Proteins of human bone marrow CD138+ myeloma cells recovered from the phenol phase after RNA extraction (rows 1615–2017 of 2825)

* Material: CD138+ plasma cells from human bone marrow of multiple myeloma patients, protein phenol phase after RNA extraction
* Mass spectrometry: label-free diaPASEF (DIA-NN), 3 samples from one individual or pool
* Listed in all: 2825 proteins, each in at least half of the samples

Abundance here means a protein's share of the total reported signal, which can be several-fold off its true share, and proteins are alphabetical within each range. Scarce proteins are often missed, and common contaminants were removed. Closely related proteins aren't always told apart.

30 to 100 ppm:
symbol	name
ABRAXAS2	BRISC complex subunit Abraxas 2
ACAD9	Complex I assembly factor ACAD9, mitochondrial
ACADSB	Short/branched chain specific acyl-CoA dehydrogenase, mitochondrial
ACSL4	Long-chain-fatty-acid--CoA ligase 4
ADAM10	Disintegrin and metalloproteinase domain-containing protein 10
ADH5	Alcohol dehydrogenase class-3
ADI1	Acireductone dioxygenase
ADO	2-aminoethanethiol dioxygenase
AHCTF1	Protein ELYS
AKAP8	A-kinase anchor protein 8
ALDH18A1	Delta-1-pyrroline-5-carboxylate synthase
ALDH4A1	Delta-1-pyrroline-5-carboxylate dehydrogenase, mitochondrial
ALDH6A1	Methylmalonate-semialdehyde/malonate-semialdehyde dehydrogenase [acylating], mitochondrial
ALKBH5	RNA demethylase ALKBH5
AMPD2	AMP deaminase 2
ANKFY1	Rabankyrin-5
AP1M1	AP-1 complex subunit mu-1
AP2A2	AP-2 complex subunit alpha-2
APIP	Methylthioribulose-1-phosphate dehydratase
ARG1	Arginase-1
ARHGAP30	Rho GTPase-activating protein 30
ARL8B	ADP-ribosylation factor-like protein 8B
ATP13A1	Endoplasmic reticulum transmembrane helix translocase
BAG6	Large proline-rich protein BAG6
BASP1	Brain acid soluble protein 1
BCL10	B-cell lymphoma/leukemia 10
BCR	Breakpoint cluster region protein
BMP2K	BMP-2-inducible protein kinase
BSG	Basigin
BST1	ADP-ribosyl cyclase/cyclic ADP-ribose hydrolase 2
BTLA	B- and T-lymphocyte attenuator
BUD31	Protein BUD31 homolog
BYSL	Bystin
CA2	Carbonic anhydrase 2
CALD1	Caldesmon
CAPN2	Calpain-2 catalytic subunit
CASP1	Caspase-1
CCAR1	Cell division cycle and apoptosis regulator protein 1
CCDC12	Coiled-coil domain-containing protein 12
CCDC22	Coiled-coil domain-containing protein 22
CCL5	C-C motif chemokine 5
CERT1	Ceramide transfer protein
CETN2	Centrin-2
CHAMP1	Chromosome alignment-maintaining phosphoprotein 1
CHERP	Calcium homeostasis endoplasmic reticulum protein
CHMP1A	Charged multivesicular body protein 1a
CHMP2B	Charged multivesicular body protein 2b
CHMP4A	Charged multivesicular body protein 4a
CHMP5	Charged multivesicular body protein 5
CHORDC1	Cysteine and histidine-rich domain-containing protein 1
CIB1	Calcium and integrin-binding protein 1
CKAP5	Cytoskeleton-associated protein 5
CLCC1	Chloride channel CLIC-like protein 1
CLPB	Mitochondrial disaggregase
CNOT2	CCR4-NOT transcription complex subunit 2
COMMD6	COMM domain-containing protein 6
COMMD9	COMM domain-containing protein 9
COX20	Cytochrome c oxidase assembly protein COX20, mitochondrial
CPT2	Carnitine O-palmitoyltransferase 2, mitochondrial
CRKL	Crk-like protein
CSNK2A3	Casein kinase II subunit alpha 3
CSNK2B	Casein kinase II subunit beta
CTHRC1	Collagen triple helix repeat-containing protein 1
CTNNA1	Catenin alpha-1
CUX1	Protein CASP
CWC15	Spliceosome-associated protein CWC15 homolog
CYB5A	Cytochrome b5
CYRIB	CYFIP-related Rac1 interactor B
DARS1	Aspartate--tRNA ligase, cytoplasmic
DBT	Lipoamide acyltransferase component of branched-chain alpha-keto acid dehydrogenase complex, mitochondrial
DDAH2	Putative hydrolase DDAH2
DDX19A	ATP-dependent RNA helicase DDX19A
DDX21	Nucleolar RNA helicase 2
DDX46	Probable ATP-dependent RNA helicase DDX46
DFFA	DNA fragmentation factor subunit alpha
DIABLO	Diablo IAP-binding mitochondrial protein
DIAPH1	Protein diaphanous homolog 1
DIS3	Exosome complex exonuclease RRP44
DLAT	Dihydrolipoyllysine-residue acetyltransferase component of pyruvate dehydrogenase complex, mitochondrial
DNAJC7	DnaJ homolog subfamily C member 7
DNAJC9	DnaJ homolog subfamily C member 9
DPF2	Zinc finger protein ubi-d4
DPM1	Dolichol-phosphate mannosyltransferase subunit 1
DRG1	Developmentally-regulated GTP-binding protein 1
DTX3L	E3 ubiquitin-protein ligase DTX3L
EEA1	Early endosome antigen 1
EGLN1	Egl nine homolog 1
EHD3	EH domain-containing protein 3
EIF2B3	Translation initiation factor eIF2B subunit gamma
EIF2B4	Translation initiation factor eIF2B subunit delta
EIF4G2	Eukaryotic translation initiation factor 4 gamma 2
ELF1	ETS-related transcription factor Elf-1
EMC3	ER membrane protein complex subunit 3
EMC7	Endoplasmic reticulum membrane protein complex subunit 7
EML2	Echinoderm microtubule-associated protein-like 2
ENOPH1	Enolase-phosphatase E1
EPS15L1	Epidermal growth factor receptor substrate 15-like 1
EVI2A	Protein EVI2A
F11R	Junctional adhesion molecule A
FABP3	Fatty acid-binding protein, heart
FAM114A2	Protein FAM114A2
FAM50A	Protein FAM50A
FAM98B	Protein FAM98B
FKBP8	Peptidyl-prolyl cis-trans isomerase FKBP8
FUS	RNA-binding protein FUS
GAK	Cyclin-G-associated kinase
GALK2	N-acetylgalactosamine kinase
GALNT6	Polypeptide N-acetylgalactosaminyltransferase 6
GBF1	Golgi-specific brefeldin A-resistance guanine nucleotide exchange factor 1
GBP2	Guanylate-binding protein 2
GCA	Grancalcin
GCC1	GRIP and coiled-coil domain-containing protein 1
GCC2	GRIP and coiled-coil domain-containing protein 2
GCDH	Glutaryl-CoA dehydrogenase, mitochondrial
GCLM	Glutamate--cysteine ligase regulatory subunit
GFER	FAD-linked sulfhydryl oxidase ALR
GFUS	GDP-L-fucose synthase
GGA1	ADP-ribosylation factor-binding protein GGA1
GIT2	ARF GTPase-activating protein GIT2
GLA	Alpha-galactosidase A
GLS	Glutaminase kidney isoform, mitochondrial
GLYR1	Cytokine-like nuclear factor N-PAC
GNAS	Guanine nucleotide-binding protein G(s) subunit alpha isoforms short
GNL1	Guanine nucleotide-binding protein-like 1
GNL3	Guanine nucleotide-binding protein-like 3
GNS	N-acetylglucosamine-6-sulfatase
GOLIM4	Golgi integral membrane protein 4
GOSR2	Golgi SNAP receptor complex member 2
GP5	Platelet glycoprotein V
GPR107	Protein GPR107
GRB2	Growth factor receptor-bound protein 2
GSR	Glutathione reductase, mitochondrial
GTF2B	Transcription initiation factor IIB
GUK1	Guanylate kinase
GYG1	Glycogenin-1
HACL1	2-hydroxyacyl-CoA lyase 1
HADH	Hydroxyacyl-coenzyme A dehydrogenase, mitochondrial
HDAC1	Histone deacetylase 1
HOMER3	Homer protein homolog 3
HOOK2	Protein Hook homolog 2
HPRT1	Hypoxanthine-guanine phosphoribosyltransferase
HTATSF1	17S U2 SnRNP complex component HTATSF1
HUWE1	E3 ubiquitin-protein ligase HUWE1
IDE	Insulin-degrading enzyme
IDUA	Alpha-L-iduronidase
IGBP1	Immunoglobulin-binding protein 1
IGF2R	Cation-independent mannose-6-phosphate receptor
IGHA2	Immunoglobulin heavy constant alpha 2
IKZF1	DNA-binding protein Ikaros
IKZF3	Zinc finger protein Aiolos
IPO7	Importin-7
IRF2	Interferon regulatory factor 2
IST1	IST1 homolog
ITSN2	Intersectin-2
JPT1	Jupiter microtubule associated homolog 1
JPT2	Jupiter microtubule associated homolog 2
KIF13B	Kinesin-like protein KIF13B
KRI1	Protein KRI1 homolog
KRR1	KRR1 small subunit processome component homolog
LARP7	La-related protein 7
LBR	Delta(14)-sterol reductase LBR
LDHD	Probable D-lactate dehydrogenase, mitochondrial
LEMD3	Inner nuclear membrane protein Man1
LEO1	RNA polymerase-associated protein LEO1
LGMN	Legumain
LIG3	DNA ligase 3
LIMA1	LIM domain and actin-binding protein 1
LIMD1	LIM domain-containing protein 1
LIME1	Lck-interacting transmembrane adapter 1
LIN7C	Protein lin-7 homolog C
LMF2	Lipase maturation factor 2
LNPK	Endoplasmic reticulum junction formation protein lunapark
LPIN1	Phosphatidate phosphatase LPIN1
LPP	Lipoma-preferred partner
LRBA	Lipopolysaccharide-responsive and beige-like anchor protein
LRPPRC	Leucine-rich PPR motif-containing protein, mitochondrial
LRRFIP2	Leucine-rich repeat flightless-interacting protein 2
LSM2	U6 snRNA-associated Sm-like protein LSm2
LUC7L3	Luc7-like protein 3
LY75	Lymphocyte antigen 75
MACF1	Microtubule-actin cross-linking factor 1, isoforms 1/2/3/4/5
MAPK1	Mitogen-activated protein kinase 1
MAPK3	Mitogen-activated protein kinase 3
MARF1	Meiosis regulator and mRNA stability factor 1
MBD1	Methyl-CpG-binding domain protein 1
MDC1	Mediator of DNA damage checkpoint protein 1
METTL1	tRNA (guanine-N(7)-)-methyltransferase
METTL26	Methyltransferase-like 26
MFAP1	Microfibrillar-associated protein 1
MGAT1	Alpha-1,3-mannosyl-glycoprotein 2-beta-N-acetylglucosaminyltransferase
MINPP1	Multiple inositol polyphosphate phosphatase 1
MMGT1	ER membrane protein complex subunit 5
MMP8	Neutrophil collagenase
MOGS	Mannosyl-oligosaccharide glucosidase
MPST	3-mercaptopyruvate sulfurtransferase
MRPL24	Large ribosomal subunit protein uL24m
MRPL27	Large ribosomal subunit protein bL27m
MRPL28	Large ribosomal subunit protein bL28m
MRPL33	Large ribosomal subunit protein bL33m
MRPL38	Large ribosomal subunit protein mL38
MRPL39	Large ribosomal subunit protein mL39
MRPL4	Large ribosomal subunit protein uL4m
MRPL40	Large ribosomal subunit protein mL40
MRPL42	Large ribosomal subunit protein mL42
MRPL43	Large ribosomal subunit protein mL43
MRPL45	Large ribosomal subunit protein mL45
MRPL47	Large ribosomal subunit protein uL29m
MRPL48	Large ribosomal subunit protein mL48
MRPL50	Large ribosomal subunit protein mL50
MRPL55	Large ribosomal subunit protein mL55
MRPS26	Small ribosomal subunit protein mS26
MRPS34	Small ribosomal subunit protein mS34
MRPS35	Small ribosomal subunit protein mS35
MSRB2	Methionine-R-sulfoxide reductase B2, mitochondrial
MTFR1L	Mitochondrial fission regulator 1-like
MTIF3	Translation initiation factor IF-3, mitochondrial
MTRES1	Mitochondrial transcription rescue factor 1
MYEF2	Myelin expression factor 2
MYH14	Myosin-14
MYO18A	Unconventional myosin-XVIIIa
MYO5A	Unconventional myosin-Va
NAA10	N-alpha-acetyltransferase 10
NDUFA9	NADH dehydrogenase [ubiquinone] 1 alpha subcomplex subunit 9, mitochondrial
NDUFAF3	NADH dehydrogenase [ubiquinone] 1 alpha subcomplex assembly factor 3
NDUFB1	NADH dehydrogenase [ubiquinone] 1 beta subcomplex subunit 1
NDUFB3	NADH dehydrogenase [ubiquinone] 1 beta subcomplex subunit 3
NELFA	Negative elongation factor A
NELFE	Negative elongation factor E
NEMF	Ribosome quality control complex subunit NEMF
NENF	Neudesin
NFATC2	Nuclear factor of activated T-cells, cytoplasmic 2
NIT1	Deaminated glutathione amidase
NQO2	Ribosyldihydronicotinamide dehydrogenase [quinone]
NR3C1	Glucocorticoid receptor
NTPCR	Cancer-related nucleoside-triphosphatase
NUBP1	Cytosolic Fe-S cluster assembly factor NUBP1
NUDT9	ADP-ribose pyrophosphatase, mitochondrial
NUFIP2	FMR1-interacting protein NUFIP2
NUP205	Nuclear pore complex protein Nup205
NUP58	Nucleoporin p58/p45
OLA1	Obg-like ATPase 1
ORM1	Alpha-1-acid glycoprotein 1
OSBP	Oxysterol-binding protein 1
OSBPL8	Oxysterol-binding protein-related protein 8
OTUD6B	Deubiquitinase OTUD6B
OXSM	3-oxoacyl-[acyl-carrier-protein] synthase, mitochondrial
PACS1	Phosphofurin acidic cluster sorting protein 1
PAF1	RNA polymerase II-associated factor 1 homolog
PBDC1	Protein PBDC1
PCYT2	Ethanolamine-phosphate cytidylyltransferase
PDCD4	Programmed cell death protein 4
PDLIM5	PDZ and LIM domain protein 5
PES1	Pescadillo homolog
PGLYRP2	N-acetylmuramoyl-L-alanine amidase
PGM2	Phosphopentomutase
PHC3	Polyhomeotic-like protein 3
PHF6	PHD finger protein 6
PITPNA	Phosphatidylinositol transfer protein alpha isoform
PITRM1	Presequence protease, mitochondrial
PKP2	Plakophilin-2
PLEKHO2	Pleckstrin homology domain-containing family O member 2
PLRG1	Pleiotropic regulator 1
PLXNB2	Plexin-B2
PML	Protein PML
PMPCA	Mitochondrial-processing peptidase subunit alpha
POLDIP3	Polymerase delta-interacting protein 3
POLR2I	DNA-directed RNA polymerase II subunit RPB9
PPM1B	Protein phosphatase 1B
PPP1CA	Serine/threonine-protein phosphatase PP1-alpha catalytic subunit
PPP1R12A	Protein phosphatase 1 regulatory subunit 12A
PPP2R1A	Serine/threonine-protein phosphatase 2A 65 kDa regulatory subunit A alpha isoform
PPP2R2A	Serine/threonine-protein phosphatase 2A 55 kDa regulatory subunit B alpha isoform
PPT1	Palmitoyl-protein thioesterase 1
PQBP1	Polyglutamine-binding protein 1
PRAF2	PRA1 family protein 2
PRMT5	Protein arginine N-methyltransferase 5
PRPF3	U4/U6 small nuclear ribonucleoprotein Prp3
PRPF40A	Pre-mRNA-processing factor 40 homolog A
PRPSAP2	Phosphoribosyl pyrophosphate synthase-associated protein 2
PRR15	Proline-rich protein 15
PRRC2A	Protein PRRC2A
PRRC2C	Protein PRRC2C
PSMB2	Proteasome subunit beta type-2
PSMB7	Proteasome subunit beta type-7
PSPH	Phosphoserine phosphatase
PTPN11	Tyrosine-protein phosphatase non-receptor type 11
PTPN2	Tyrosine-protein phosphatase non-receptor type 2
PTPN7	Tyrosine-protein phosphatase non-receptor type 7
PTPRC	Receptor-type tyrosine-protein phosphatase C
PTRH2	Peptidyl-tRNA hydrolase 2, mitochondrial
PUF60	Poly(U)-binding-splicing factor PUF60
PURB	Transcriptional regulator protein Pur-beta
PXN	Paxillin
PYCR2	Pyrroline-5-carboxylate reductase 2
RAB6A	Ras-related protein Rab-6A
RABEP1	Rab GTPase-binding effector protein 1
RABEP2	Rab GTPase-binding effector protein 2
RAD21	Double-strand-break repair protein rad21 homolog
RAD23B	UV excision repair protein RAD23 homolog B
RANGAP1	Ran GTPase-activating protein 1
RASAL3	RAS protein activator like-3
RAVER1	Ribonucleoprotein PTB-binding 1
RBM12	RNA-binding protein 12
RBM17	Splicing factor 45
RBM6	RNA-binding protein 6
REPS1	RalBP1-associated Eps domain-containing protein 1
RHOC	Rho-related GTP-binding protein RhoC
RIPK1	Receptor-interacting serine/threonine-protein kinase 1
RNF2	E3 ubiquitin-protein ligase RING2
RPRD1A	Regulation of nuclear pre-mRNA domain-containing protein 1A
RPRD1B	Regulation of nuclear pre-mRNA domain-containing protein 1B
RRS1	Ribosome biogenesis regulatory protein homolog
RTN4	Reticulon-4
S100A10	Protein S100-A10
SAP30BP	SAP30-binding protein
SARS2	Serine--tRNA ligase, mitochondrial
SART1	U4/U6.U5 tri-snRNP-associated protein 1
SCAMP2	Secretory carrier-associated membrane protein 2
SCAMP3	Secretory carrier-associated membrane protein 3
SEC23B	Protein transport protein Sec23B
SFXN1	Sideroflexin-1
SH3GL1	Endophilin-A2
SHTN1	Shootin-1
SLAMF1	Signaling lymphocytic activation molecule
SLC25A5	ADP/ATP translocase 2
SLC35A4	SLC35A4 upstream open reading frame protein
SLC4A1	Band 3 anion transport protein
SMARCA5	SWI/SNF-related matrix-associated actin-dependent regulator of chromatin subfamily A member 5
SMC3	Structural maintenance of chromosomes protein 3
SMIM20	Small integral membrane protein 20
SMN1	Survival motor neuron protein
SNCA	Alpha-synuclein
SNRPA	U1 small nuclear ribonucleoprotein A
SNRPA1	U2 small nuclear ribonucleoprotein A'
SNRPD1	Small nuclear ribonucleoprotein Sm D1
SNTB1	Beta-1-syntrophin
SP100	Nuclear autoantigen Sp-100
SP3	Transcription factor Sp3
SRRM1	Serine/arginine repetitive matrix protein 1
SRRT	Serrate RNA effector molecule homolog
SS18	Protein SSXT
STAT1	Signal transducer and activator of transcription 1-alpha/beta
STOM	Stomatin
STUB1	E3 ubiquitin-protein ligase CHIP
STX17	Syntaxin-17
SUCLA2	Succinate--CoA ligase [ADP-forming] subunit beta, mitochondrial
SUOX	Sulfite oxidase, mitochondrial
SUPT4H1	Transcription elongation factor SPT4
SURF1	Surfeit locus protein 1
SYNRG	Synergin gamma
TBC1D17	TBC1 domain family member 17
TBC1D9B	TBC1 domain family member 9B
TBCB	Tubulin-folding cofactor B
TIAL1	Nucleolysin TIAR
TIMM10B	Mitochondrial import inner membrane translocase subunit Tim10 B
TIMM44	Mitochondrial import inner membrane translocase subunit TIM44
TJAP1	Tight junction-associated protein 1
TLE3	Transducin-like enhancer protein 3
TM9SF4	Transmembrane 9 superfamily member 4
TMA16	Translation machinery-associated protein 16
TMC4	Voltage-gated chloride channel TMC4
TMCC3	Transmembrane and coiled-coil domain protein 3
TMED7	Transmembrane emp24 domain-containing protein 7
TMEM230	Transmembrane protein 230
TMEM43	Transmembrane protein 43
TMOD1	Tropomodulin-1
TOP2B	DNA topoisomerase 2-beta
TPM2	Tropomyosin beta chain
TRAP1	Heat shock protein 75 kDa, mitochondrial
TREML1	Trem-like transcript 1 protein
TRIP11	Thyroid receptor-interacting protein 11
TRIQK	Triple QxxK/R motif-containing protein
TRIR	Telomerase RNA component interacting RNase
TSC22D4	TSC22 domain family protein 4
TTC9C	Tetratricopeptide repeat protein 9C
TXNRD2	Thioredoxin reductase 2, mitochondrial
UBA7	Ubiquitin-like modifier-activating enzyme 7
UBAP2	Ubiquitin-associated protein 2
UBE2D3	Ubiquitin-conjugating enzyme E2 D3
UBQLN2	Ubiquilin-2
UBXN7	UBX domain-containing protein 7
UFD1	Ubiquitin recognition factor in ER-associated degradation protein 1
URI1	Unconventional prefoldin RPB5 interactor 1
UROD	Uroporphyrinogen decarboxylase
USF2	Upstream stimulatory factor 2
VAMP4	Vesicle-associated membrane protein 4
VAV1	Proto-oncogene vav
VPS28	Vacuolar protein sorting-associated protein 28 homolog
VPS37B	Vacuolar protein sorting-associated protein 37B
WASH3P	Putative WAS protein family homolog 3
WASHC2C	WASH complex subunit 2C
WDR5	WD repeat-containing protein 5
WNK1	Serine/threonine-protein kinase WNK1
XPC	DNA repair protein complementing XP-C cells
XPNPEP1	Xaa-Pro aminopeptidase 1
YBX3	Y-box-binding protein 3
YLPM1	YLP motif-containing protein 1
ZFAND6	AN1-type zinc finger protein 6
ZNF207	BUB3-interacting and GLEBS motif-containing protein ZNF207
ZNF326	DBIRD complex subunit ZNF326
ZNF428	Zinc finger protein 428
ZNF638	Zinc finger protein 638
ZNRF2	E3 ubiquitin-protein ligase ZNRF2